**ZMO1137 Phosphoserine phosphatase, Zymomonas mobilis**

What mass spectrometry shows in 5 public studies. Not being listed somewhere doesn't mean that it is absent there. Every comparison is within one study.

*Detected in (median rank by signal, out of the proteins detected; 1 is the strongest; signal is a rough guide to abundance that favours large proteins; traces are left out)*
• cultured cells; no. 100 of 1500 (5 studies, 63 to 110)

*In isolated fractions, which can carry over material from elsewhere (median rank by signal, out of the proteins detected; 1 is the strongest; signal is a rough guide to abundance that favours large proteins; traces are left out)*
• cultured cells, culture medium; no. 120 of 1200 (1 study)

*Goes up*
• cellobiose-adapted growth vs glucose growth — cell pellets of Zymomonas mobilis ZM4 expressing Caulobacter crescentus glycosyl hydrolase GH3 — 1.5× (n=3)
• 0.15 M isobutanol vs untreated minimal medium — Zymomonas mobilis ZM4 cultures grown anaerobically — 1.6× (n=4)